**Coiled-coil domain-containing protein 126 (Ccdc126) in Mus musculus**

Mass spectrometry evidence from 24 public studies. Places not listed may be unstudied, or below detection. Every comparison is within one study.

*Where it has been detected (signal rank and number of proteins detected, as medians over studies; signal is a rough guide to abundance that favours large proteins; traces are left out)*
- retina; rank 1700 of 4600 (8 studies, middle half 1600 to 2400)
- mini-oocytes; rank 2000 of 6000 (1 study)
- cerebrospinal fluid; rank 1400 of 2100 (2 studies, 1300 to 1500)
- blood myeloid cells; rank 2500 of 6000 (1 study)
- neural retina; rank 2600 of 5300 (1 study)
- NIH-3T3 cells; rank 2800 of 5700 (1 study)
- liver-recruited macrophages; rank 2600 of 4600 (1 study)
- astrocytes; rank 3000 of 6200 (1 study)
- Hoxb8-derived neutrophils; rank 2400 of 3900 (1 study)
- brain endothelial cells; rank 4200 of 7200 (1 study)
- podocytes; rank 5100 of 7400 (1 study)

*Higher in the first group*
- membrane fraction of bone marrow cells from INR leukemic mice co-cultured with bone marrow endothelial cells; Compound 27 Elovl1 inhibitor (7 days) vs vehicle: 1.5x (n=3)
- liver of mice; CDAHFD vs regular chow: 1.6x (n=6)
- oocyte-like cells (mini-oocytes) induced in culture from mouse embryonic stem cells vs fully grown oocytes collected from ovaries of mice; 4F mini-oocytes (day 21) vs in vivo fully grown oocytes: 4.1x (n=3)
- oocyte-like cells (mini-oocytes) induced in culture from mouse embryonic stem cells vs fully grown oocytes collected from ovaries of mice; 8F mini-oocytes (day 21) vs in vivo fully grown oocytes: 3.5x (n=3)
- pancreatic islets of female mice; beta-cell Vps41 knockout vs floxed control: 2.3x (n=3)
- murine T cells; hypoxia vs normoxia, wild type: 3x (n=4)

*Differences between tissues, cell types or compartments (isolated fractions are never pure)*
- Mus musculus; outer nuclear layer vs photoreceptor segments, in control mice: 2.1x higher (n=6)